# Protein composition of human nasal mucosa from surgical patients without chronic rhinosinusitis (1 to 288 of 865)

Nasal mucosal tissue was taken from people without chronic rhinosinusitis who were having endoscopic sinus surgery or rhinoplasty. They served as the comparison group in a study of how chronic sinus inflammation remodels the mucosa, a process thought to involve epithelial-mesenchymal transition. Proteins were measured by label-free mass spectrometry.

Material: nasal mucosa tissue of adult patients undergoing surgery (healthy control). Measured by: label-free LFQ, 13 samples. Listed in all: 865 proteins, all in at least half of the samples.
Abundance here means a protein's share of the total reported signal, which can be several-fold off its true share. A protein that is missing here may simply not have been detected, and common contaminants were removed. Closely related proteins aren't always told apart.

Albumin (ALB): 140000 ppm; Hemoglobin subunit beta (HBB): 92000 ppm; Hemoglobin subunit alpha (HBA1): 87000 ppm; Actin, cytoplasmic 1 (ACTB): 52000 ppm; Vimentin (VIM): 37000 ppm; Myosin-11 (MYH11): 16000 ppm; Actin, alpha cardiac muscle 1 (ACTC1/ACTA1): 16000 ppm; Histone H2B type 2-E (H2BC21/H2BC3/H2BC17/…): 12000 ppm; Keratin, type II cytoskeletal 8 (KRT8): 12000 ppm.
Histone H2A type 2-C (H2AC20/H2AC18): 11000 ppm; Serotransferrin (B4E1B2): 10000 ppm; Glyceraldehyde-3-phosphate dehydrogenase (GAPDH): 10000 ppm; Keratin, type I cytoskeletal 19 (KRT19): 9800 ppm; Filamin-A (FLNA): 9600 ppm; Annexin A2 (ANXA2/ANXA2P2): 8900 ppm; Ig-like domain-containing protein (A8K008): 8700 ppm; Prelamin-A/C (LMNA): 8600 ppm; Epididymis secretory protein Li 273 (HEL-S-273): 8400 ppm.
Myosin-9 (MYH9): 8100 ppm; Collagen alpha-3(VI) chain (COL6A3): 6800 ppm; Keratin, type II cytoskeletal 7 (KRT7): 6800 ppm, detected in 12 of 13; BPI fold-containing family B member 1 (BPIFB1): 6400 ppm, detected in 12 of 13; Neuroblast differentiation-associated protein AHNAK (AHNAK): 5800 ppm; Lumican (LUM): 5700 ppm; Histone H4 (H4C1): 5600 ppm; Tubulin beta-4B chain (TUBB4B): 5000 ppm; Alpha-actinin-4 (ACTN4): 4900 ppm.
Myosin light polypeptide 6 (MYL6): 4700 ppm; Endoplasmin (HSP90B1): 4600 ppm; ATP synthase F(1) complex subunit beta, mitochondrial (ATP5F1B): 4400 ppm; Tubulin alpha-1B chain (TUBA1B): 4300 ppm; Endoplasmic reticulum chaperone BiP (HSPA5): 4100 ppm; Epididymis luminal protein 213 (HEL-213): 4100 ppm; Alpha-enolase (ENO1): 4000 ppm; Apolipoprotein A-I (APOA1): 4000 ppm; Annexin A1 (ANXA1): 3900 ppm.
Histone H3.3 (H3-3A/H3C15/H3-4): 3900 ppm; COL1A1: 3800 ppm; Tropomyosin 1 (TPM1): 3800 ppm; Annexin A6 (ANXA6): 3800 ppm; Periostin (POSTN): 3800 ppm; Annexin A5 (ANXA5): 3600 ppm; Pyruvate kinase PKM (PKM): 3600 ppm; Carbonic anhydrase 1 (CA1): 3500 ppm; Elongation factor 1-alpha 1 (EEF1A1/EEF1A1P5): 3500 ppm.
Keratin, type I cytoskeletal 18 (KRT18): 3500 ppm, detected in 12 of 13; Protein disulfide-isomerase (P4HB): 3400 ppm; Transgelin (TAGLN): 3400 ppm; Fructose-bisphosphate aldolase A (ALDOA): 3300 ppm; Collagen alpha-2(I) chain (COL1A2): 3300 ppm; BPI fold-containing family A member 1 (BPIFA1): 3100 ppm, detected in 12 of 13; Complement C3 (C3): 3100 ppm; Phosphoglycerate kinase 1 (PGK1): 3100 ppm; Gelsolin (GSN): 3000 ppm.
Lactotransferrin (LTF): 2900 ppm, detected in 12 of 13; Talin-1 (TLN1): 2900 ppm; Collagen alpha-1(I) chain (COL1A1): 2900 ppm; Protein disulfide-isomerase A3 (PDIA3): 2900 ppm; IGL@ protein (IGL@): 2900 ppm; Fibrinogen beta chain (FGB): 2800 ppm; Peptidyl-prolyl cis-trans isomerase A (PPIA): 2800 ppm; Protein S100-A6 (S100A6): 2700 ppm; Peroxiredoxin-1 (PRDX1): 2700 ppm.
Hemoglobin subunit delta (HBD): 2500 ppm; Plectin (PLEC): 2500 ppm; 14-3-3 protein zeta/delta (YWHAZ): 2400 ppm; Alpha-actinin-1 (ACTN1): 2400 ppm; Thioredoxin domain-containing protein 5 (TXNDC5): 2300 ppm; Fibrinogen gamma chain (FGG): 2300 ppm; Basement membrane-specific heparan sulfate proteoglycan core protein (HSPG2): 2300 ppm; ATP synthase F(1) complex subunit alpha, mitochondrial (ATP5F1A): 2200 ppm; Galectin-1 (LGALS1): 2200 ppm.
Vinculin (VCL): 2200 ppm; 14-3-3 protein epsilon (YWHAE): 2200 ppm; Alpha-1-antitrypsin (SERPINA1): 2200 ppm; Anterior gradient protein 2 homolog (AGR2): 2100 ppm, detected in 12 of 13; L-lactate dehydrogenase A chain (LDHA): 2100 ppm; Collagen alpha-1(XIV) chain (COL14A1): 2100 ppm; Mimecan (OGN): 2100 ppm; Myosin regulatory light chain 12B (MYL12B): 2000 ppm; Calreticulin (CALR): 2000 ppm.
Collagen alpha-1(VI) chain (COL6A1): 2000 ppm; Heat shock cognate 71 kDa protein (HSPA8): 2000 ppm; Heat shock 70 kDa protein 1B (HSPA1B/HSPA1A): 2000 ppm; Asporin (ASPN): 1900 ppm; Cofilin-1 (CFL1): 1900 ppm; Aldehyde dehydrogenase 1A1 (ALDH1A1): 1900 ppm; Alpha-2-macroglobulin (A2M): 1900 ppm; Fibrinogen alpha chain (FGA): 1800 ppm; Glutathione S-transferase P (GSTP1): 1800 ppm.
Peptidyl-prolyl cis-trans isomerase B (PPIB): 1800 ppm; Profilin-1 (PFN1): 1700 ppm; Heat shock protein HSP 90-alpha (HSP90AA1): 1700 ppm; Peroxiredoxin-6 (PRDX6): 1700 ppm; Hemopexin (HPX): 1700 ppm; Haptoglobin (HP): 1700 ppm; Collagen alpha-2(VI) chain (COL6A2): 1600 ppm; Thymosin beta-4 (TMSB4X): 1600 ppm; Calmodulin (CALM3): 1600 ppm.
Transitional endoplasmic reticulum ATPase (VCP): 1500 ppm; 60 kDa heat shock protein, mitochondrial (HSPD1): 1500 ppm; Clathrin heavy chain 1 (CLTC): 1500 ppm; Elongation factor 2 (EEF2): 1500 ppm; Mucin 5AC, oligomeric mucus/gel-forming (MUC5AC): 1500 ppm, detected in 9 of 13; Phosphatidylethanolamine-binding protein 1 (PEBP1): 1500 ppm; Decorin (DCN): 1400 ppm; Triosephosphate isomerase (TPI1): 1300 ppm; Spectrin alpha chain, non-erythrocytic 1 (SPTAN1): 1300 ppm.
Moesin (MSN): 1300 ppm; Immunoglobulin heavy constant gamma 2 (IGHG2): 1300 ppm; Heterogeneous nuclear ribonucleoprotein K (HNRNPK): 1300 ppm; Desmin (DES): 1300 ppm, detected in 12 of 13; Tropomyosin 3 (TPM3): 1300 ppm; Malate dehydrogenase, mitochondrial (MDH2): 1200 ppm; TNC: 1200 ppm; Ribosome-binding protein 1 (RRBP1): 1200 ppm; Protein disulfide-isomerase A6 (PDIA6): 1200 ppm.
Peroxiredoxin-2 (PRDX2): 1200 ppm; Fibrillin-1 (FBN1): 1200 ppm; L-lactate dehydrogenase B chain (LDHB): 1200 ppm; Heat shock protein beta-1 (HSPB1): 1200 ppm; Fibronectin (FN1): 1200 ppm; IGHM: 1200 ppm; Adenylyl cyclase-associated protein 1 (CAP1): 1200 ppm; Laminin subunit beta-2 (LAMB2): 1100 ppm; Carbonic anhydrase 2 (CA2): 1100 ppm.
Protein disulfide-isomerase A4 (PDIA4): 1100 ppm; ADP-ribosylation factor 1 (ARF1/ARF3): 1100 ppm; Filamin-B (FLNB): 1100 ppm; Neutral alpha-glucosidase AB (GANAB): 1100 ppm; Transketolase (TKT): 1000 ppm; Large ribosomal subunit protein P2 (RPLP2): 1000 ppm; Spectrin beta chain, non-erythrocytic 1 (SPTBN1): 1000 ppm; Ras GTPase-activating-like protein IQGAP1 (IQGAP1): 1000 ppm; Nucleoside diphosphate kinase B (NME2): 1000 ppm.
Immunoglobulin heavy constant gamma 3 (IGHG3): 1000 ppm; Lysozyme C (LYZ): 1000 ppm, detected in 12 of 13; Parkinson disease protein 7 (PARK7): 990 ppm; Heterogeneous nuclear ribonucleoproteins A2/B1 (HNRNPA2B1): 980 ppm; Laminin subunit gamma-1 (LAMC1): 960 ppm; Prolargin (PRELP): 950 ppm; Dolichyl-diphosphooligosaccharide--protein glycosyltransferase subunit 2 (RPN2): 930 ppm; Cathepsin D (CTSD): 900 ppm; Protein-glutamine gamma-glutamyltransferase 2 (TGM2): 890 ppm.
Sodium/potassium-transporting ATPase subunit alpha-1 (ATP1A1): 890 ppm; Caldesmon (CALD1): 870 ppm; Nucleophosmin (NPM1): 870 ppm; Biglycan (BGN): 840 ppm; Dolichyl-diphosphooligosaccharide--protein glycosyltransferase subunit 1 (RPN1): 790 ppm; Tropomyosin alpha-4 chain (TPM4): 790 ppm; Tubulin beta chain (TUBB): 780 ppm; Small ribosomal subunit protein uS2 (RPSA): 780 ppm; Rho GDP-dissociation inhibitor 1 (ARHGDIA): 760 ppm.
Isocitrate dehydrogenase [NADP], mitochondrial (IDH2): 760 ppm; Microfibril-associated glycoprotein 4 (MFAP4): 760 ppm, detected in 12 of 13; Plastin-2 (LCP1): 760 ppm; Protein S100-A11 (S100A11): 750 ppm; Protein flightless-1 homolog (FLII): 750 ppm, detected in 7 of 13; Transaldolase (TALDO1): 730 ppm; Rab GDP dissociation inhibitor beta (GDI2): 730 ppm; Phosphoglycerate mutase 1 (PGAM1): 720 ppm; Histone H1.2 (H1-2): 720 ppm.
WD repeat-containing protein 1 (WDR1): 710 ppm; Pancreatic adenocarcinoma up-regulated factor (ZG16B): 710 ppm, detected in 12 of 13; Transforming growth factor-beta-induced protein ig-h3 (TGFBI): 710 ppm; Isocitrate dehydrogenase [NADP] cytoplasmic (IDH1): 700 ppm; Methanethiol oxidase (SELENBP1): 700 ppm; Tryptase alpha/beta-1 (TPSAB1/TPSB2): 700 ppm; N-acetylneuraminate-9-phosphate synthase (NANS): 690 ppm; Caveolae-associated protein 1 (CAVIN1): 670 ppm; Clusterin (CLU): 660 ppm.
Alpha-2-HS-glycoprotein (AHSG): 660 ppm; Nidogen-1 (NID1): 650 ppm; Peroxiredoxin-5, mitochondrial (PRDX5): 650 ppm; Scavenger receptor cysteine-rich domain-containing protein DMBT1 (DMBT1): 650 ppm, detected in 12 of 13; Glutamate dehydrogenase 1, mitochondrial (GLUD1/GLUD2): 640 ppm; Polymeric immunoglobulin receptor (PIGR): 640 ppm, detected in 12 of 13; cDNA FLJ56954, highly similar to Inter-alpha-trypsin inhibitor heavy chain H1 (B7Z539): 630 ppm; EH domain-containing protein 2 (EHD2): 630 ppm; Transgelin-2 (TAGLN2): 620 ppm.
Glucose-6-phosphate isomerase (GPI): 620 ppm; Transthyretin (TTR): 620 ppm; Dihydropyrimidinase-related protein 2 (DPYSL2): 620 ppm; von Willebrand factor (VWF): 610 ppm; Ubiquitin-like modifier-activating enzyme 1 (UBA1): 610 ppm; Malate dehydrogenase, cytoplasmic (MDH1): 610 ppm; Prohibitin 1 (PHB1): 600 ppm; Thioredoxin (TXN): 600 ppm; Hemoglobin subunit gamma-1 (HBG1): 600 ppm, detected in 12 of 13.
Superoxide dismutase [Cu-Zn] (SOD1): 590 ppm; Glycogen phosphorylase, brain form (PYGB): 590 ppm; Collagen alpha-1(III) chain (COL3A1): 590 ppm, detected in 10 of 13; Lamin-B2 (LMNB2): 570 ppm; Carbonyl reductase [NADPH] 1 (CBR1): 570 ppm; 14-3-3 protein beta/alpha (YWHAB): 560 ppm; Heat shock protein HSP 90-beta (HSP90AB1): 550 ppm; Complement C4-A (C4A): 550 ppm; Amine oxidase [copper-containing] 3 (AOC3): 550 ppm, detected in 10 of 13.
10 kDa heat shock protein, mitochondrial (HSPE1): 550 ppm; Histone H2A.V (H2AZ2/H2AZ1): 540 ppm; Small ribosomal subunit protein RACK1 (RACK1): 540 ppm; Protein S100-A10 (S100A10): 540 ppm; Dihydropyrimidinase-related protein 3 (DPYSL3): 530 ppm; Acetyl-CoA acetyltransferase, mitochondrial (ACAT1): 530 ppm; Galectin-3 (LGALS3): 530 ppm; Cathepsin B (CTSB): 530 ppm, detected in 12 of 13; Band 3 anion transport protein (SLC4A1): 530 ppm.
Annexin A3 (ANXA3): 520 ppm, detected in 12 of 13; Proteasome activator complex subunit 1 (PSME1): 520 ppm; ADP/ATP translocase 3 (SLC25A6): 520 ppm; Superoxide dismutase [Mn], mitochondrial (SOD2): 510 ppm; Calnexin (CANX): 490 ppm, detected in 12 of 13; Eukaryotic initiation factor 4A-I (EIF4A1): 490 ppm; Protein S100-A4 (S100A4): 490 ppm; Apolipoprotein A-II (APOA2): 490 ppm; Caveolin-1 (CAV1): 480 ppm.
Laminin subunit alpha-4 (LAMA4): 480 ppm, detected in 12 of 13; Ceruloplasmin (CP): 470 ppm; Glucosidase 2 subunit beta (PRKCSH): 470 ppm; High mobility group protein B1 (HMGB1/HMGB1P1): 470 ppm; Antithrombin-III (SERPINC1): 470 ppm; Complement factor H (CFH): 470 ppm; Ras-related protein Rab-1A (RAB1A): 460 ppm, detected in 12 of 13; Guanine nucleotide-binding protein G(I)/G(S)/G(T) subunit beta-1 (GNB1): 460 ppm; Small ribosomal subunit protein uS3 (RPS3): 460 ppm.
Thioredoxin-dependent peroxide reductase, mitochondrial (PRDX3): 460 ppm; Heterogeneous nuclear ribonucleoprotein A3 (HNRNPA3): 450 ppm; X-ray repair cross-complementing protein 5 (XRCC5): 440 ppm; Catalase (CAT): 440 ppm; Creatine kinase B-type (CKB): 440 ppm, detected in 12 of 13; TPM1: 440 ppm, detected in 9 of 13; Actin-related protein 3 (ACTR3): 440 ppm; Cytosolic non-specific dipeptidase (CNDP2): 440 ppm; X-ray repair cross-complementing protein 6 (XRCC6): 430 ppm.
Integrin beta-4 (ITGB4): 430 ppm, detected in 8 of 13; Ribonuclease inhibitor (RNH1): 420 ppm; Heterogeneous nuclear ribonucleoproteins C1/C2 (HNRNPC): 420 ppm; Elongation factor Tu, mitochondrial (TUFM): 410 ppm, detected in 12 of 13; 14-3-3 protein gamma (YWHAG): 410 ppm; Elongation factor 1-gamma (EEF1G): 410 ppm; Alpha-1-acid glycoprotein 1 (ORM1): 410 ppm, detected in 12 of 13; Hypoxia up-regulated protein 1 (HYOU1): 400 ppm, detected in 12 of 13; Elongation factor 1-delta (EEF1D): 400 ppm.
Coagulation factor XIII A chain (F13A1): 400 ppm; Septin-2 (SEPTIN2): 400 ppm; Aldehyde dehydrogenase, dimeric NADP-preferring (ALDH3A1): 400 ppm, detected in 11 of 13; Cysteine and glycine-rich protein 1 (CSRP1): 400 ppm; Rho GDP-dissociation inhibitor 2 (ARHGDIB): 390 ppm; Vitamin D-binding protein (GC): 380 ppm; Large ribosomal subunit protein uL10 (RPLP0): 380 ppm; Prosaposin (PSAP): 380 ppm; Trifunctional enzyme subunit alpha, mitochondrial (HADHA): 380 ppm, detected in 12 of 13.
Chloride intracellular channel protein 1 (CLIC1): 380 ppm; Collagen alpha-2(IV) chain (COL4A2): 370 ppm, detected in 11 of 13; Aconitate hydratase, mitochondrial (ACO2): 370 ppm; Vitronectin (VTN): 370 ppm; Heterogeneous nuclear ribonucleoprotein A1 (HNRNPA1): 370 ppm; Copine-3 (CPNE3): 360 ppm, detected in 8 of 13; Destrin (DSTN): 360 ppm; Collagen alpha-1(IV) chain (COL4A1): 360 ppm, detected in 12 of 13; Aldo-keto reductase family 1 member A1 (AKR1A1): 360 ppm.
Beta-2-microglobulin (B2M): 350 ppm, detected in 11 of 13; D-3-phosphoglycerate dehydrogenase (PHGDH): 350 ppm, detected in 12 of 13; 4-trimethylaminobutyraldehyde dehydrogenase (ALDH9A1): 350 ppm; T-complex protein 1 subunit beta (CCT2): 350 ppm; Stress-70 protein, mitochondrial (HSPA9): 350 ppm; Inter-alpha-trypsin inhibitor heavy chain H2 (ITIH2): 350 ppm; Aspartate aminotransferase, mitochondrial (GOT2): 350 ppm; Myosin regulatory light polypeptide 9 (MYL9): 350 ppm, detected in 10 of 13; 3-hydroxyacyl-CoA dehydrogenase type-2 (HSD17B10): 340 ppm.
Serine/threonine-protein phosphatase 2A 65 kDa regulatory subunit A alpha isoform (PPP2R1A): 340 ppm; Calponin-1 (CNN1): 340 ppm, detected in 11 of 13; Small ribosomal subunit protein uS10 (RPS20): 330 ppm; Heterogeneous nuclear ribonucleoprotein U (HNRNPU): 330 ppm; Heterogeneous nuclear ribonucleoprotein D0 (HNRNPD): 330 ppm; Large ribosomal subunit protein P1 (RPLP1): 330 ppm, detected in 11 of 13; Eukaryotic translation initiation factor 5A-1 (EIF5A/EIF5AL1): 330 ppm; Cytoskeleton-associated protein 4 (CKAP4): 330 ppm, detected in 12 of 13; Plasminogen (PLG): 330 ppm.
Synaptic vesicle membrane protein VAT-1 homolog (VAT1): 320 ppm; Ezrin (EZR): 320 ppm, detected in 12 of 13; Poly(rC)-binding protein 1 (PCBP1): 320 ppm; Laminin subunit alpha-5 (LAMA5): 310 ppm, detected in 12 of 13; Alpha-aminoadipic semialdehyde dehydrogenase (ALDH7A1): 310 ppm; Dolichyl-diphosphooligosaccharide--protein glycosyltransferase 48 kDa subunit (DDOST): 310 ppm, detected in 12 of 13; Adenosylhomocysteinase (AHCY): 310 ppm; Nucleolin (NCL): 310 ppm, detected in 12 of 13; Cytosol aminopeptidase (LAP3): 310 ppm.

Blood proteins such as plasma albumin and serotransferrin and the red-cell haemoglobin chains and carbonic anhydrase 1 rank high, which reflects blood held in this vascular tissue. The remaining top proteins span the tissue's layers: simple-epithelial keratins 8, 7, 19 and 18 and the airway secretory protein BPIFB1 from the epithelium, collagens, lumican and periostin from the stroma, and smooth-muscle myosin-11 and transgelin from vessel walls.